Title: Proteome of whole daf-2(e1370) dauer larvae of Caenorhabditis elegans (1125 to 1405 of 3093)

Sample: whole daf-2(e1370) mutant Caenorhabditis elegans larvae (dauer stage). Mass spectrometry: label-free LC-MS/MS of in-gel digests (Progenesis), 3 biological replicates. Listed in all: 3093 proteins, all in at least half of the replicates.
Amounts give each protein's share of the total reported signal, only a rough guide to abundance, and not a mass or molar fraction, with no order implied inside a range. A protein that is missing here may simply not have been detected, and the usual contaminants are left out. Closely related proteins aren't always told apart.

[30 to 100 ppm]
• ABC transporter, class F (abcf-3)
• Acyl-CoA-binding protein homolog 3 (acbp-3)
• Fatty Acid CoA Synthetase family (acs-21)
• Fatty Acid CoA Synthetase family (acs-22)
• ADDucin (add-2)
• A-to-I RNA editing regulator adr-1 (adr-1)
• Alpha/beta hydrolase fold-3 domain-containing protein (afmd-2)
• ALdehyde deHydrogenase (alh-10)
• AMPHiphysin homolog (amph-1)
• ADP-ribosylation factor-like protein 8B (arl-8)
• ARRestin Domain protein (arrd-25)
• Probable actin-related protein 2/3 complex subunit 4 (arx-6)
• Actin-related protein 2/3 complex subunit 5 (arx-7)
• ATPase family AAA domain-containing protein 3 (atad-3)
• Autophagy-related protein 18 (atg-18)
• Amino acid Transporter GlycoProtein subunit (atgp-1)
• cysteine desulfurase (B0205.6)
• Tubulin beta chain (ben-1)
• GDP-mannose 4,6 dehydratase 1 (bre-1)
• DUF7596 domain-containing protein (C01B10.11)
• EGF-like domain-containing protein C02B10.3 (C02B10.3)
• ATP synthase subunit s, mitochondrial (C05C8.1)
• VWFA domain-containing protein (C16E9.1)
• Uncharacterized protein (C18B2.3)
• VWFA domain-containing protein (C18H7.1)
• RRM domain-containing protein (C25A1.4)
• GST_C_6 domain-containing protein (C25H3.7)
• INSulin related (C27B7.9)
• Thioredoxin domain-containing protein (C30H7.2)
• Protein HTATIP2 (C33F10.14)
• NADP-dependent oxidoreductase domain-containing protein (C35D10.6)
• Uncharacterized protein (C37C3.2)
• Uncharacterized protein (C48E7.1)
• DeHydrogenases, Short chain (C55A6.3)
• Carbonic AnHydrase (cah-4)
• Protein LSM14 homolog car-1 (car-1)
• Cytochrome C Oxidase (cco-1)
• Cell Division Cycle related (cdc-37)
• Cell division control protein 42 homolog (cdc-42)
• CytiDine Deaminase (cdd-2)
• Chromo domain-containing protein cec-1 (cec-1)
• Conserved Edge Expressed protein (cee-1)
• DeHydrogenases, Short chain (CELE_D1054.8)
• Proteasome component Ecm29 N-terminal domain-containing protein (CELE_D2045.2)
• GCS light chain (CELE_E01A2.1)
• Ribokinase (CELE_F07A11.5)
• Ribulose-phosphate 3-epimerase (CELE_F08F8.7)
• PI31_Prot_N domain-containing protein (CELE_F09E5.7)
• 3-hydroxyisobutyryl-CoA hydrolase, mitochondrial (CELE_F09F7.4)
• TPM domain-containing protein (CELE_F15B9.10)
• Aspartate dehydrogenase domain-containing protein (CELE_F17C8.9)
• DUF4440 domain-containing protein (CELE_F19F10.3)
• Signal recognition particle 54 kDa protein (CELE_F21D5.7)
• Pyridine nucleotide-disulfide oxidoreductase domain-containing protein 2 (CELE_F37C4.6)
• Cytochrome b-c1 complex subunit 8 (CELE_F45H10.2)
• OCIA domain-containing protein (CELE_F48C1.6)
• Thioredoxin domain-containing protein (CELE_F49H12.5)
• xanthine dehydrogenase (CELE_F55B11.1)
• Dentin sialophosphoprotein-like (CELE_F56D5.6)
• DNA polymerase V (CELE_K04C2.2)
• Uncharacterized protein (CELE_K06G5.1)
• Carboxylic ester hydrolase (CELE_K07C11.4)
• DUF1513 domain-containing protein (CELE_K09E2.3)
• Protein sleepless (CELE_K11H12.7)
• EF-hand domain-containing protein (CELE_M04F3.4)
• F-box associated domain-containing protein (CELE_R03H10.1)
• Uncharacterized protein (CELE_R13H4.2)
• Gamma-glutamyltransferase (CELE_T03D8.6)
• Ectonucleotide pyrophosphatase/phosphodiesterase family member 6 (CELE_T03G6.3)
• BPTI/Kunitz inhibitor domain-containing protein (CELE_T21D12.12)
• Vacuolar protein sorting-associated protein VTA1 homolog (CELE_T23G11.7)
• DUF2085 domain-containing protein (CELE_T26C12.2)
• T20D4.11-like domain-containing protein (CELE_T28A11.2)
• Developmentally-regulated GTP-binding protein 1 (CELE_T28D6.6)
• Mammalian cell Death Associated Protein related (CELE_T28F4.5)
• legumain (CELE_T28H10.3)
• EKC/KEOPS complex subunit TPRKB (CELE_W03F8.4)
• MICOS complex subunit MIC13 (CELE_W04C9.2)
• Nucleoside-diphosphate kinase (CELE_W04E12.7)
• Sigma non-opioid intracellular receptor 1 (CELE_W08F4.3)
• sphinganine-1-phosphate aldolase (CELE_Y104H12D.3)
• hydroxyacylglutathione hydrolase (CELE_Y17G7B.3)
• Protein-tyrosine-phosphatase (CELE_Y39B6A.30)
• PDZ GRASP-type domain-containing protein (CELE_Y42H9AR.1)
• FHA domain-containing protein (CELE_Y44E3A.6)
• L-2-hydroxyglutarate dehydrogenase, mitochondrial (CELE_Y45G12B.3)
• DeHydrogenases, Short chain (CELE_Y47G6A.21)
• Signal peptidase complex catalytic subunit SEC11 (CELE_Y54E10BR.5)
• Polysaccharide biosynthesis domain-containing protein (CELE_Y54E5A.5)
• Acyl carrier protein (CELE_Y56A3A.19)
• Proteasome activator complex subunit 3 (CELE_Y66D12A.9)
• Cytosolic purine 5'-nucleotidase (CELE_Y71H10B.1)
• NADH:flavin oxidoreductase/NADH oxidase N-terminal domain-containing protein (CELE_ZK742.4)
• Guanosine-3',5'-bis(diphosphate) 3'-pyrophosphohydrolase MESH1 (CELE_ZK909.3)
• Esterase cest-33 (cest-33)
• Cleavage Factor IM (CFIm) homolog (cfim-1)
• Clathrin LIght Chain (clic-1)
• CaLPain family (clp-7)
• Ubiquinone biosynthesis O-methyltransferase, mitochondrial (coq-3)
• Carnitine Palmitoyl Transferase (cpt-1)
• N-terminal acetyltransferase B complex subunit NAA25 homolog (cra-1)
• Cytochrome b (ctb-1)
• Protein ctg-1 (ctg-1)
• Cullin-1 (cul-1)
• CYtochrome P450 family (cyp-34a2)
• YTochrome B (cytb-5.2)
• Dauer or Aging adult Overexpression (dao-2)
• m7GpppX diphosphatase (dcs-1)
• DNA damage-binding protein 1 (ddb-1)
• DEgenerin Like (del-6)
• Dynein Heavy Chain (dhc-3)
• Dihydropyrimidinase 2 (dhp-2)
• DeHydrogenases, Short chain (dhs-15)
• DeHydrogenases, Short chain (dhs-4)
• Glutathione-independent glyoxalase DJR-1.1 (djr-1.1)
• Putative H/ACA ribonucleoprotein complex subunit 4 (dkc-1)
• Disks large homolog 1 (dlg-1)
• DyNactin Complex component (dnc-1)
• Probable dynactin subunit 2 (dnc-2)
• DNaJ domain (Prokaryotic heat shock protein) (dnj-12)
• DNaJ domain (Prokaryotic heat shock protein) (dnj-13)
• ELongin B (elb-1)
• Long chain fatty acid elongase 1 (elo-1)
• Intron-binding protein aquarius (emb-4)
• EMC Endoplasmic Membrane protein Complex (Yeast EMC) homolog (emc-1)
• EMC Endoplasmic Membrane protein Complex (Yeast EMC) homolog (emc-2)
• Uncharacterized protein (epi-1)
• Uncharacterized protein F32A5.4 (F32A5.4)
• Uncharacterized protein F54D1.6 (F54D1.6)
• FAM161 homolog famh-136 (famh-136)
• Facilitated glucose transporter protein 1 (fgt-1)
• FIP (Fungus-Induced Protein) Related (fipr-21)
• Peptidyl-prolyl cis-trans isomerase (fkb-3)
• GAlactosidase/N-Acetylgalactosaminidase (gana-1)
• Golgi-specific brefeldin A-resistance guanine nucleotide exchange factor 1 homolog (gbf-1)
• Germinal center kinase 3 (gck-3)
• Gut esterase 1 (ges-1)
• GEI-4 (Four) Interacting protein (gfi-1)
• ATP-dependent RNA helicase glh-1 (glh-1)
• Glutaredoxin domain-containing protein (glrx-21)
• Glycogen synthase kinase-3 (gsk-3)
• Serine/threonine-protein phosphatase (gsp-1)
• Glutathione S-Transferase (gst-41)
• Probable glutathione S-transferase 6 (gst-6)
• HAlF transporter (PGP related) (haf-4)
• Histone DeAcetylase (hda-5)
• HECtD1 ubiquitin ligase homolog (hecd-1)
• High mobility group protein 1.2 (hmg-1.2)
• HMG (hmg-11)
• ATP synthase subunit epsilon, mitochondrial (hpo-18)
• Phosphotransferase (hxk-2)
• Intermediate filament protein ifa-4 (ifa-4)
• Eukaryotic translation initiation factor 4E-1 (ife-1)
• ERGIC-53-like protein (ile-1)
• Invertebrate-type lysozyme 3 (ilys-3)
• Intramembrane protease 2 (imp-2)
• INOsitol-3-phosphate Synthase (inos-1)
• Probable type I inositol 1,4,5-trisphosphate 5-phosphatase (ipp-5)
• Increased Sodium Tolerance Related (istr-1)
• ITSN (Intersectin) family (itsn-1)
• Putative tricarboxylate transport protein, mitochondrial (K11H3.3)
• GLH-binding kinase 1 (kgb-1)
• Casein kinase II subunit beta (kin-10)
• Fatty acid-binding protein homolog 1 (lbp-1)
• Plant Late Embryo Abundant (LEA) related (lea-1)
• Myotactin form B (let-805)
• Probable histone-binding protein lin-53 (lin-53)
• LysM Domain (Peptidoglycan binding) protein (lmd-3)
• Low-density lipoprotein receptor-related protein (lrp-1)
• Calcium-transporting ATPase (mca-2)
• Dual specificity mitogen-activated protein kinase kinase mek-2 (mek-2)
• MIF (Macrophage migration Inhibitory Factor) related (mif-1)
• Mitochondrial 2-oxoglutarate/malate carrier protein (misc-1)
• Mitogen-activated protein kinase mpk-1 (mpk-1)
• Mitochondrial-processing peptidase subunit alpha (mppa-1)
• Putative thiosulfate sulfurtransferase mpst-1 (mpst-1)
• MercaptoPyruvate SulfurTransferase homolog (mpst-3)
• RNA-binding protein Musashi homolog 1 (msi-1)
• Probable methylenetetrahydrofolate reductase (NADPH) (mthf-1)
• mRNA transport homolog 4 (mtr-4)
• MeValonate Kinase (mvk-1)
• Probable NADH dehydrogenase [ubiquinone] iron-sulfur protein 6, mitochondrial (nduf-6)
• NADH-ubiquinone oxidoreductase chain 5 (nduo-5)
• Neprilysin-1 (nep-1)
• Annexin (nex-2)
• Nicotinamide Nucleotide Transhydrogenase (nnt-1)
• Nuclear protein localization protein 4 homolog 1 (npl-4.1/npl-4.2)
• Nuclear Pore complex Protein (npp-8)
• Nicalin (nra-2)
• Cytosolic Fe-S cluster assembly factor NUBP1 homolog (nubp-1)
• Notch ligand osm-11 (osm-11)
• Dolichyl-diphosphooligosaccharide--protein glycosyltransferase subunit 2 (ostd-1)
• Polyadenylate-binding protein (pab-2)
• Putative serine protease pcp-1 (pcp-1)
• Probable prefoldin subunit 3 (pfd-3)
• Probable prefoldin subunit 6 (pfd-6)
• 6-phosphofructo-2-kinase/fructose-2,6-bisphosphatase (pfkb-1.2)
• Prolyl 4-hydroxylase subunit alpha-2 (phy-2)
• PIP Kinase (ppk-2)
• Piwi-like protein (ppw-1)
• Prion-like-(Q/N-rich)-domain-bearing protein (pqn-27)
• PeRoxireDoXin (prdx-6)
• Yeast PRP (Splicing factor) related (prp-6)
• Orotate phosphoribosyltransferase (R12E2.11)
• Ras-related protein Rab-18 (rab-18)
• RAs-related GTP-binding protein A (raga-1)
• RAL (Ras-related GTPase) homolog (ral-1)
• ribonuclease H (rnh-1.0)
• Ribonuclease T2 protein rnst-2 (rnst-2)
• DNA-directed RNA polymerases I, II, and III subunit RPABC1 (rpb-5)
• Large ribosomal subunit protein eL42 (rpl-36A)
• DNA-directed RNA polymerase subunit (rpoa-1)
• Putative ribosomal protein S6 kinase alpha-2 (rskn-2)
• Probable splicing factor, arginine/serine-rich 1 (rsp-1)
• RuvB-like 1 (ruvb-1)
• RuvB-like 2 (ruvb-2)
• Spliceosome associated factor 3, U4/U6 recycling protein (sart-3)
• Sensory AXon guidance (sax-7)
• SKN-1 Dependent Zygotic transcript (sdz-24)
• Yeast SEC homolog (sec-31)
• Protein transport protein Sec61 subunit gamma (sec-61.G)
• Putative neurobeachin homolog (sel-2)
• Thioredoxin reductase-like selenoprotein T homolog selt-1.1 (selt-1.1)
• SKp1 Related (Ubiquitin ligase complex component) (skr-4)
• Mitochondrial dicarboxylate carrier (slc-25a10)
• Spectrin beta chain (sma-1)
• Small nuclear ribonucleoprotein Sm D3 (snr-1)
• Probable small nuclear ribonucleoprotein-associated protein B (snr-2)
• Probable small nuclear ribonucleoprotein Sm D1 (snr-3)
• Probable small nuclear ribonucleoprotein F (snr-5)
• Superoxide dismutase (sod-5)
• Signal peptidase complex subunit 2 (spcs-2)
• SynaptoPHysin (sph-1)
• Sphingosine-1-phosphate lyase (spl-1)
• SaPosin-like Protein family (spp-13)
• Serine or cysteine protease inhibitor (srp-3)
• Protein SUP-1 (sup-1)
• SUPpressor (sup-26)
• Serine/threonine-protein phosphatase 2A regulatory subunit sur-6 (sur-6)
• 2-hydroxyacyl-CoA lyase 2 (T26C12.1)
• Uncharacterized protein T28D9.1 (T28D9.1)
• Translational Activator of Cytochrome c Oxidase (taco-1)
• Uncharacterized protein (tag-18)
• 3'(2'),5'-bisphosphate nucleotidase 1 (tag-231)
• Mannose-1-phosphate guanylyltransferase catalytic subunit beta (tag-335)
• Poly [ADP-ribose] polymerase tankyrase (tank-1)
• TuBulin, Alpha (tba-4)
• TBC (Tre-2/Bub2/Cdc16) domain family (tbc-14)
• Probable mitochondrial import inner membrane translocase subunit tin-44 (tin-44)
• Mitochondrial import receptor subunit TOM20 homolog (tomm-20)
• Mitochondrial import receptor subunit TOM40 homolog (tomm-40)
• Mitochondrial import receptor subunit tomm-70 (tomm-70)
• TransThyretin-Related family domain (ttr-31)
• Putative tyrosinase-like protein tyr-3 (tyr-3)
• U2AF splicing factor (uaf-2)
• Ubiquilin (ubql-1)
• E3 ubiquitin-protein ligase ubr-1 (ubr-1)
• UBX domain-containing protein 1 (ubxn-1)
• UBX domain-containing protein 2 (ubxn-2)
• UBX domain-containing protein 6 (ubxn-6)
• Ubiquitin fusion degradation protein 1 homolog (ufd-1)
• UDP-glucuronosyltransferase (ugt-22)
• UDP-glucuronosyltransferase (ugt-23)
• Protein unc-112 (unc-112)
• V-type proton ATPase 116 kDa subunit a 1 (unc-32)
• Uncharacterized protein (unc-52)
• Endophilin-A homolog (unc-57)
• V-type proton ATPase 116 kDa subunit a 2 (vha-5)
• Related to yeast Vacuolar Protein Sorting factor (vps-2)
• Related to yeast Vacuolar Protein Sorting factor (vps-25)
• Vacuolar protein sorting-associated protein 35 (vps-35)
• Enoyl-[acyl-carrier-protein] reductase, mitochondrial (W09H1.5)
• Phytanoyl-CoA dioxygenase domain-containing protein 1 homolog (Y105C5B.9)
• Nucleoside hydrolase (Y43F8C.13)
• Beta-lactamase-like protein 2 homolog (Y53F4B.39)
• DOMON domain-containing protein Y73F4A.1 (Y73F4A.1)
• YKT6 (Yeast v-SNARE) homolog (ykt-6)
• Zipcode Binding Protein homolog (zbp-1)
• 2 (Zwei) IG domain protein (zig-11)
• Probable adenylate kinase isoenzyme ZK673.2 (ZK673.2)
• Zygote defective protein 9 (zyg-9)